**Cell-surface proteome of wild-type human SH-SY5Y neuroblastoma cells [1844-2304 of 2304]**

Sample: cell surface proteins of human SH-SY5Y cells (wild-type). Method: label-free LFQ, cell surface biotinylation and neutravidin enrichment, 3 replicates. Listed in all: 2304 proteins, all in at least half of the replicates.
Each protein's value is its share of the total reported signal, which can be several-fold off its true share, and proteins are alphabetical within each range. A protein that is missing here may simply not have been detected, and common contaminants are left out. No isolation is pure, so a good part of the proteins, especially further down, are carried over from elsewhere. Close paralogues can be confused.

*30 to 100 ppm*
gene	accession	known location
ACSF3	Q4G176	mitochondrion
ADGRL1	O94910	cell membrane and cell projection
AGPAT3	Q9NRZ7	endoplasmic reticulum and nucleus
AKAP17A	Q02040	nucleus
ALDH3A2	P51648	microsome membrane and endoplasmic reticulum
ANP32B	Q92688	nucleus and cytoplasm
ANXA5	P08758	
ANXA6	P08133	cytoplasm and melanosome
AP3M1/AP3M2	Q9Y2T2	Golgi and cytoplasmic vesicle membrane
ARF6	P62330	cytoplasm and cytosol
ARHGEF1	Q92888	cytoplasm and membrane
ATAD3B	Q5T9A4	mitochondrion
ATL1	Q8WXF7	endoplasmic reticulum and Golgi
ATL2	Q8NHH9	endoplasmic reticulum
ATP11B	Q9Y2G3	recycling endosome membrane and early endosome
ATP2C1	P98194	Golgi
ATP8A1	Q9Y2Q0	cytoplasmic vesicle and secretory vesicle
BAZ1A	Q9NRL2	nucleus
BCAM	P50895	cell membrane
BCKDHA	P12694	mitochondrion
BCL2L13	Q9BXK5	mitochondrion and nucleus
BCS1L	Q9Y276	mitochondrion
BOLA2	Q9H3K6	cytoplasm and nucleus
BTN3A2	P78410	cell membrane
BZW1	Q7L1Q6	
C2CD5	Q86YS7	cytoplasmic vesicle membrane and cytoplasm
CABLES2	Q9BTV7	
CBR1	P16152	cytoplasm
CDIPT	O14735	endoplasmic reticulum and cell membrane
CHRNA3	P32297	synaptic cell membrane and cell membrane
CKAP5	Q14008	cytoplasm and cytoskeleton
CNNM1	Q9NRU3	cell membrane
CNPY2	Q9Y2B0	endoplasmic reticulum
CPSF3	Q9UKF6	nucleus
CRELD1	Q96HD1	membrane
CSNK1A1	P48729	cytoplasm and cytoskeleton
CTHRC1	Q96CG8	secreted and extracellular space
CTR9	Q6PD62	nucleus
CTSA	P10619	lysosome
CTTN	Q14247	cytoplasm and cytoskeleton
CUL5	Q93034	nucleus
CUX1	Q13948	Golgi
CWC22	Q9HCG8	nucleus
DDX28	Q9NUL7	nucleus and mitochondrion
DIP2B	Q9P265	cell projection and dendrite
DNAJC13	O75165	early endosome and early endosome membrane
DNMT1	P26358	nucleus
DPY19L4	Q7Z388	membrane
DRG1	Q9Y295	nucleus and cytoplasm
DYNC1LI1	Q9Y6G9	cytoplasm and chromosome
EBNA1BP2	Q99848	nucleus and nucleolus
EIF5	P55010	cytoplasm
EXOC4	Q96A65	midbody and midbody ring
EXOSC10	Q01780	cytoplasm and nucleus
EXOSC3	Q9NQT5	cytoplasm and nucleus
EXOSC9	Q06265	cytoplasm and nucleus
FARSA	Q9Y285	cytoplasm
FLAD1	Q8NFF5	mitochondrion and cytoplasm
FRAS1	Q86XX4	cell membrane
FUCA1	P04066	lysosome
GALNT6	Q8NCL4	Golgi
GET3	O43681	cytoplasm and endoplasmic reticulum
GNL1	P36915	
GNPTAB	Q3T906	Golgi
GNPTG	Q9UJJ9	secreted and Golgi
GOSR2	O14653	Golgi and endoplasmic reticulum
GRPEL1	Q9HAV7	mitochondrion
HCCS	P53701	mitochondrion and membrane
HIBCH	Q6NVY1	mitochondrion
HPRT1	P00492	cytoplasm
IGSF9	Q9P2J2	cell membrane and synapse
IK	Q13123	nucleus and nucleoplasm
IL10RB	Q08334	membrane
ISOC2	Q96AB3	cytoplasm and nucleus
ISYNA1	Q9NPH2	cytoplasm
ITGA7	Q13683	membrane
ITM2B	Q9Y287	Golgi and cell membrane
ITPA	Q9BY32	cytoplasm
KAT7	O95251	nucleus and chromosome
KIDINS220	Q9ULH0	membrane and late endosome
KIF21A	Q7Z4S6	cytoplasm and cytoskeleton
KIF2A	O00139	cytoplasm and cytoskeleton
KPNA3	O00505	cytoplasm and nucleus
L2HGDH	Q9H9P8	mitochondrion
LAMTOR1	Q6IAA8	lysosome and late endosome membrane
LDLR	P01130	cell membrane and membrane
LEPR	P48357	cell membrane and basolateral cell membrane
LGR5	O75473	cell membrane and Golgi
LPAR1	Q92633	cell surface and cell membrane
LRBA/NBEA	P50851	cell membrane and endoplasmic reticulum
LRP8	Q14114	cell membrane and secreted
LRRC47	Q8N1G4	
LRRC8B	Q6P9F7	cell membrane and endoplasmic reticulum
LRWD1	Q9UFC0	nucleus and chromosome
MAGOHB/MAGOH	Q96A72	nucleus
MAN1A1	P33908	Golgi
MAN2A2	P49641	Golgi
MAP2K2/MAP2K1	P36507	cytoplasm and membrane
MARCHF5	Q9NX47	mitochondrion and endoplasmic reticulum
MDC1	Q14676	nucleus and chromosome
MDH1	P40925	cytoplasm and cytosol
MEGF8	Q7Z7M0	membrane
MERTK	Q12866	cell membrane
MFN1	Q8IWA4	mitochondrion and cytoplasm
MGAT4B	Q9UQ53	Golgi
MRPL11	Q9Y3B7	mitochondrion
MRPL23	Q16540	mitochondrion
MRPL24	Q96A35	mitochondrion
MRPL28	Q13084	mitochondrion
MRPL9	Q9BYD2	mitochondrion
MRPS11	P82912	mitochondrion
MRPS21	P82921	mitochondrion
MSH6	P52701	nucleus and chromosome
MTPAP	Q9NVV4	cytoplasm and mitochondrion
MTRF1L	Q9UGC7	mitochondrion
NCAPD2	Q15021	nucleus and cytoplasm
NCAPG	Q9BPX3	nucleus and cytoplasm
NDUFAF4	Q9P032	mitochondrion and membrane
NELFB	Q8WX92	nucleus
NPLOC4	Q8TAT6	cytoplasm and cytosol
NSMCE4A	Q9NXX6	nucleus and chromosome
NSUN2	Q08J23	nucleus and nucleolus
NUDC	Q9Y266	cytoplasm and cytoskeleton
NUP133	Q8WUM0	nucleus and nuclear pore complex
NUP160	Q12769	nucleus and nuclear pore complex
NUP85	Q9BW27	nucleus and nuclear pore complex
ORC3	Q9UBD5	nucleus and chromosome
ORMDL3	Q8N138	endoplasmic reticulum
PCDH1	Q08174	cell junction and cell membrane
PCID2	Q5JVF3	cytoplasm and nucleus
PDCD11	Q14690	nucleus and nucleolus
PDCD4	Q53EL6	nucleus and cytoplasm
PDCD6	O75340	endoplasmic reticulum and cytoplasmic vesicle
PDS5A	Q29RF7	nucleus
PIGO	Q8TEQ8	endoplasmic reticulum
PLXNA4	Q9HCM2	cell membrane
PNISR	Q8TF01	nucleus
PNO1	Q9NRX1	nucleus and nucleolus
POGZ	Q7Z3K3	nucleus and chromosome
POLR1G	O15446	nucleus and nucleolus
PPM1G	O15355	cytoplasm and membrane
PPOX	P50336	mitochondrion
PPP2R5E	Q16537	cytoplasm
PRAF2	O60831	endosome membrane
PRKAG1	P54619	
PRSS12	P56730	secreted
PSMC3	P17980	cytoplasm and nucleus
PSMD12	O00232	
PSME1	Q06323	
PTDSS1	P48651	endoplasmic reticulum
PTPN1	P18031	endoplasmic reticulum
PUM3	Q15397	nucleus and nucleolus
PUS1	Q9Y606	mitochondrion and nucleus
PYCR2	Q96C36	cytoplasm and mitochondrion
RAB3A	P20336	cytoplasm and cytosol
RAB5A	P20339	cell membrane and early endosome membrane
RAB5B	P61020	cell membrane and early endosome membrane
RABL6	Q3YEC7	cytoplasm and nucleus
RAD23B	P54727	nucleus and cytoplasm
RBM26	Q5T8P6	
RBM28	Q9NW13	nucleus and nucleolus
RGMB	Q6NW40	cell membrane and membrane raft
RMDN1	Q96DB5	cytoplasm and cytoskeleton
RNMT	O43148	nucleus
ROBO2	Q9HCK4	membrane
RP9	Q8TA86	nucleus
RPL7L1	Q6DKI1	
RPRD1A	Q96P16	nucleus
RPRD1B	Q9NQG5	nucleus
RPS17	P08708	cytoplasm and nucleus
RPS19	P39019	cytoplasm and nucleus
SART3	Q15020	nucleus and nucleoplasm
SCPEP1	Q9HB40	secreted
SDR39U1	Q9NRG7	
SEC24C	P53992	cytoplasmic vesicle and copii-coated vesicle membrane
SELENON	Q9NZV5	endoplasmic reticulum
SF3B4	Q15427	nucleus
SLC25A20	O43772	mitochondrion
SLC25A40	Q8TBP6	mitochondrion
SLC33A1	O00400	endoplasmic reticulum
SLC37A3	Q8NCC5	endoplasmic reticulum and lysosome
SMAD3/SMAD2/SMAD9	P84022	cytoplasm and nucleus
SMCHD1	A6NHR9	chromosome
SMPD4	Q9NXE4	endoplasmic reticulum and Golgi
SNX27	Q96L92	early endosome membrane and cytoplasm
SPPL2B	Q8TCT7	cell membrane and Golgi
SPRY4	Q9C004	cytoplasm and cell projection
SRP54	P61011	nucleus and cytoplasm
ST3GAL4	Q11206	Golgi and secreted
ST3GAL6	Q9Y274	Golgi
STK26	Q9P289	cytoplasm and Golgi
STX12	Q86Y82	endosome membrane and Golgi
STXBP1	P61764	cytoplasm and cytosol
SUN1	O94901	nucleus
TARS2	Q9BW92	mitochondrion
TBC1D10B	Q4KMP7	cytoplasm and cell membrane
TES	Q9UGI8	cytoplasm and cell junction
THOC6	Q86W42	nucleus
TIMM29	Q9BSF4	mitochondrion
TMEM11	P17152	mitochondrion
TMEM115	Q12893	Golgi
TMEM219	Q86XT9	cell membrane
TMEM245	Q9H330	membrane
TRMT61B	Q9BVS5	mitochondrion
TWF2	Q6IBS0	cytoplasm and cytoskeleton
UBAP2L	Q14157	nucleus and chromosome
UBE2L3/UBE2L5	P68036	nucleus and cytoplasm
UFSP2	Q9NUQ7	endoplasmic reticulum and cytoplasm
USO1	O60763	cytoplasm and cytosol
UTP18	Q9Y5J1	nucleus and nucleolus
VLDLR	P98155	cell membrane and membrane
WFS1	O76024	endoplasmic reticulum and cytoplasmic vesicle
XPNPEP2	O43895	cell membrane
XPOT	O43592	nucleus and cytoplasm
YARS2	Q9Y2Z4	mitochondrion
YES1	P07947	cell membrane and cytoplasm
ZNF326	Q5BKZ1	nucleus

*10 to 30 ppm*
symbol	accession	known location
ACACA	Q13085	cytoplasm and cytosol
ACADSB	P45954	mitochondrion
ADCY3	O60266	cell membrane and cytoplasm
AHCTF1	Q8WYP5	cytoplasm and nucleus
AK4	P27144	mitochondrion
AKAP1	Q92667	mitochondrion
AP3B1	O00203	cytoplasmic vesicle and clathrin-coated vesicle membrane
APLP2	Q06481	cell membrane and nucleus
ARID1A	O14497	nucleus
ARL1	P40616	Golgi and membrane
ARL2	P36404	mitochondrion and cytoplasm
ARL6IP1	Q15041	endomembrane system and endoplasmic reticulum
ARMC10	Q8N2F6	endoplasmic reticulum and mitochondrion
ARPC2	O15144	cytoplasm and cytoskeleton
ATP6V1C1	P21283	cytoplasmic vesicle and secretory vesicle
ATP9A	O75110	early endosome membrane and recycling endosome membrane
ATPAF2	Q8N5M1	mitochondrion
ATXN10	Q9UBB4	cytoplasm and perinuclear region
BCAT1	P54687	cytoplasm
BDH1	Q02338	mitochondrion
BOP1	Q14137	nucleus and nucleolus
BUD31	P41223	nucleus
C1GALT1	Q9NS00	membrane
CAPZA2	P47755	
CARHSP1	Q9Y2V2	cytoplasm and p-body
CCNL1	Q9UK58	nucleus and nucleoplasm
CDH24	Q86UP0	cell membrane
CDK11B/CDK11A	P21127	cytoplasm and nucleus
CHPF	Q8IZ52	Golgi and cytoplasm
CHST10	O43529	Golgi
CPSF1	Q10570	nucleus and nucleoplasm
CRKL	P46109	
CSDE1	O75534	cytoplasm and stress granule
CSGALNACT2	Q8N6G5	Golgi
CSTF3	Q12996	nucleus
CTCF	P49711	nucleus and nucleoplasm
CTPS2	Q9NRF8	
CUL1	Q13616	
CUL4A/CUL4B	Q13619	
DDX10	Q13206	cytoplasm and nucleus
DIMT1	Q9UNQ2	nucleus and nucleoplasm
DNAJA3	Q96EY1	mitochondrion and cytoplasm
DNASE1L1	P49184	endoplasmic reticulum
DNPEP	Q9ULA0	cytoplasm
DOCK1	Q14185	cytoplasm and membrane
DOCK7	Q96N67	cell projection and axon
DPF2	Q92785	nucleus and cytoplasm
DYNC1LI2	O43237	cytoplasm and cytoskeleton
DYNLT1	P63172	Golgi and cytoplasm
ECHDC1	Q9NTX5	cytoplasm and cytosol
ECI2	O75521	mitochondrion and peroxisome
EIF2AK2	P19525	cytoplasm and nucleus
EMG1	Q92979	nucleus and nucleolus
ENAH	Q8N8S7	cytoplasm and cytoskeleton
EPHX1	P07099	microsome membrane and endoplasmic reticulum
ERBIN	Q96RT1	cell junction and hemidesmosome
F11R	Q9Y624	cell junction and tight junction
FARSB	Q9NSD9	cytoplasm
FASTKD2	Q9NYY8	mitochondrion
FDFT1	P37268	endoplasmic reticulum
FKBP14	Q9NWM8	endoplasmic reticulum
FOXRED2	Q8IWF2	endoplasmic reticulum
GALNT16	Q8N428	Golgi
GATB	O75879	mitochondrion
GFM2	Q969S9	mitochondrion
GLRX3	O76003	cytoplasm and cytosol
GLYR1	Q49A26	nucleus and chromosome
GNAZ	P19086	membrane
GOLT1B	Q9Y3E0	Golgi
GPAT4	Q86UL3	endoplasmic reticulum
GPRC5C	Q9NQ84	cell membrane and cytoplasmic vesicle membrane
GTF3C3	Q9Y5Q9	nucleus
GTF3C5	Q9Y5Q8	nucleus
GTPBP10	A4D1E9	nucleus and nucleolus
GTPBP3	Q969Y2	mitochondrion and cytoplasm
GUSB	P08236	lysosome
HAX1	O00165	mitochondrion and endoplasmic reticulum
HGF	P14210	
HUWE1	Q7Z6Z7	cytoplasm and nucleus
ICAM5	Q9UMF0	membrane
IGSF9B	Q9UPX0	postsynaptic cell membrane and postsynaptic density
INTS11	Q5TA45	nucleus and cytoplasm
INTS3	Q68E01	nucleus and cytoplasm
JAK1	P23458	endomembrane system
KITLG	P21583	cell membrane and cytoplasm
KPNA1	P52294	cytoplasm and nucleus
LARP1	Q6PKG0	cytoplasm and cytoplasmic granule
LAS1L	Q9Y4W2	nucleus and nucleolus
LDAH	Q9H6V9	lipid droplet and endoplasmic reticulum
LGALS3	P17931	cytoplasm and nucleus
LIG3	P49916	mitochondrion and nucleus
LIMCH1	Q9UPQ0	cytoplasm and cytoskeleton
LINGO2	Q7L985	membrane
LRFN4	Q6PJG9	membrane
LRP6	O75581	cell membrane and endoplasmic reticulum
LSM5	Q9Y4Y9	nucleus
MAGEA10/MAGEA4	P43363	nucleus
MAOA	P21397	mitochondrion
MAP4K4/MINK1/TNIK	O95819	cytoplasm
MCTS1	Q9ULC4	cytoplasm
MED19	A0JLT2	nucleus
MESD	Q14696	endoplasmic reticulum
METTL13	Q8N6R0	cytoplasm and nucleus
MFSD6	Q6ZSS7	membrane
MGAT1	P26572	Golgi and cytoplasm
MME	P08473	cell membrane
MMP2	P08253	secreted and extracellular space
MTARC1	Q5VT66	mitochondrion and membrane
MTG1	Q9BT17	mitochondrion
NAPA	P54920	cell membrane
NIBAN2	Q96TA1	cytoplasm and cytosol
NLGN4X/NLGN4Y	Q8N0W4	cell membrane and postsynaptic density membrane
NOC4L	Q9BVI4	nucleus and nucleolus
NOL6	Q9H6R4	nucleus and nucleolus
NUP35	Q8NFH5	nucleus and nuclear pore complex
NXF1	Q9UBU9	nucleus and nucleoplasm
OLA1	Q9NTK5	cytoplasm and nucleus
ORC5	O43913	nucleus and chromosome
PAFAH1B2	P68402	cytoplasm
PDE12	Q6L8Q7	mitochondrion
PDK3	Q15120	mitochondrion
PEX14	O75381	peroxisome
PFKP	Q01813	cytoplasm
PI4K2A	Q9BTU6	Golgi and membrane raft
PIP4P1	Q86T03	late endosome membrane and lysosome
PKN2	Q16513	cytoplasm and nucleus
PMVK	Q15126	cytoplasm and cytosol
PNKP	Q96T60	nucleus and chromosome
PNPLA6	Q8IY17	endoplasmic reticulum
POLDIP3	Q9BY77	nucleus and cytoplasm
POLR2A	P24928	nucleus and cytoplasm
POLRMT	O00411	mitochondrion
POMGNT1	Q8WZA1	Golgi
POMT2	Q9UKY4	endoplasmic reticulum
PPP1R10	Q96QC0	nucleus and chromosome
PRKAR2B	P31323	cytoplasm and cell membrane
PRKRA	O75569	cytoplasm and perinuclear region
PRMT5	O14744	cytoplasm and nucleus
PSME2	Q9UL46	
PURA	Q00577	nucleus
PWP2	Q15269	nucleus and nucleolus
RABL3	Q5HYI8	
RANBP2	P49792	nucleus and nuclear pore complex
RBM10	P98175	nucleus
RBM34	P42696	nucleus and nucleolus
RECQL	P46063	nucleus
RFC5	P40937	nucleus
RMDN3	Q96TC7	mitochondrion and cytoplasm
RPS15	P62841	cytoplasm
RPS21	P63220	cytoplasm and cytosol
RRBP1	Q9P2E9	endoplasmic reticulum
RRM1	P23921	cytoplasm
RUSF1	Q96GQ5	membrane
SARM1	Q6SZW1	cytoplasm and cell projection
SCAF11	Q99590	nucleus
SCFD1	Q8WVM8	cytoplasm and endoplasmic reticulum
SDAD1	Q9NVU7	nucleus and nucleolus
SEC31A	O94979	cytoplasm and cytoplasmic vesicle
SEC61G	P60059	endoplasmic reticulum
SERPINI1	Q99574	secreted and cytoplasmic vesicle
SHOC2	Q9UQ13	cytoplasm and nucleus
SIGMAR1	Q99720	nucleus and cytoplasmic vesicle
SKP1	P63208	
SLC27A4	Q6P1M0	endoplasmic reticulum
SLC35A1	P78382	Golgi
SLC35F2	Q8IXU6	membrane
SLC8A1	P32418	cell membrane
SLC9A1	P19634	cell membrane and basolateral cell membrane
SLIT3	O75094	secreted
SORL1	Q92673	Golgi and endosome membrane
SQLE	Q14534	microsome membrane and endoplasmic reticulum
STXBP3	O00186	cytoplasm and cytosol
SUSD2	Q9UGT4	cell membrane
TAF15	Q92804	nucleus and cytoplasm
TAF3	Q5VWG9	nucleus
TBL3	Q12788	nucleus and nucleolus
TCEA1/TCEA2	P23193	nucleus
TCF4	P15884	nucleus
TCTN3	Q6NUS6	membrane
TDRKH	Q9Y2W6	cytoplasm and mitochondrion
TENM1	Q9UKZ4	cell membrane and nucleus
TFB1M	Q8WVM0	mitochondrion
THOC1	Q96FV9	nucleus and nucleoplasm
TIMM17B	O60830	mitochondrion
TJP1	Q07157	cell membrane and cell junction
TMEM120A	Q9BXJ8	cell membrane and nucleus
TMEM62	Q0P6H9	membrane
TMEM63C	Q9P1W3	endoplasmic reticulum and cell membrane
TNPO3	Q9Y5L0	nucleus and cytoplasm
TOR2A	Q5JU69	endoplasmic reticulum
TOR3A	Q9H497	cytoplasm and endoplasmic reticulum
TPP2	P29144	cytoplasm and nucleus
TRIM25	Q14258	cytoplasm and stress granule
TRIP12	Q14669	nucleus and nucleoplasm
TRPM4	Q8TD43	cell membrane and endoplasmic reticulum
TTC17	Q96AE7	cytoplasm and cell membrane
TXNRD1	Q16881	cytoplasm and nucleus
UBA6	A0AVT1	
UBE2O	Q9C0C9	cytoplasm and nucleus
UBXN1	Q04323	cytoplasm
UBXN4	Q92575	endoplasmic reticulum and nucleus
UGGT2	Q9NYU1	endoplasmic reticulum
UGT8	Q16880	membrane and endoplasmic reticulum
UMPS	P11172	
UNC45A	Q9H3U1	cytoplasm and perinuclear region
UPF1	Q92900	cytoplasm and p-body
USP10	Q14694	cytoplasm and nucleus
UTP3	Q9NQZ2	nucleus and nucleolus
UXS1	Q8NBZ7	Golgi
VCL	P18206	cell membrane and cell junction
VTA1	Q9NP79	cytoplasm and endosome membrane
VWA8	A3KMH1	mitochondrion and peroxisome
WARS1	P23381	cytoplasm
WASHC4	Q2M389	early endosome
WBP11	Q9Y2W2	nucleus and cytoplasm
WDR26	Q9H7D7	cytoplasm and nucleus
XPNPEP1	Q9NQW7	cytoplasm and cytosol
XYLT2	Q9H1B5	Golgi and secreted
ZFR	Q96KR1	nucleus and cytoplasm
ZNF512	Q96ME7	nucleus

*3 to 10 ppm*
gene	protein id	known location
ACAA1	P09110	peroxisome
ANKH	Q9HCJ1	cell membrane
CAD	P27708	cytoplasm and nucleus
CD109	Q6YHK3	cell membrane
DDRGK1	Q96HY6	endoplasmic reticulum
DHCR24	Q15392	endoplasmic reticulum and Golgi
DNAAF5	Q86Y56	cytoplasm and dynein axonemal particle
EXOC1	Q9NV70	midbody and midbody ring
ITCH	Q96J02	cell membrane and cytoplasm
ITPR1	Q14643	endoplasmic reticulum and cytoplasmic vesicle
MMS19	Q96T76	nucleus and cytoplasm
NFASC	O94856	cell membrane and cell junction
NIPBL	Q6KC79	nucleus and chromosome
RARS2	Q5T160	mitochondrion
RBM12B	Q8IXT5	
SLC27A3	Q5K4L6	mitochondrion
STK11IP	Q8N1F8	cytoplasm
STX1A	Q16623	cytoplasmic vesicle and secretory vesicle
USP9X	Q93008	cytoplasm and cytosol
VAV2	P52735	
VPS51	Q9UID3	Golgi and recycling endosome
WASL	O00401	cytoplasm and cytoskeleton
YLPM1	P49750	nucleus

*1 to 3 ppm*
gene name	accession	known location
RANBP6	O60518	cytoplasm and nucleus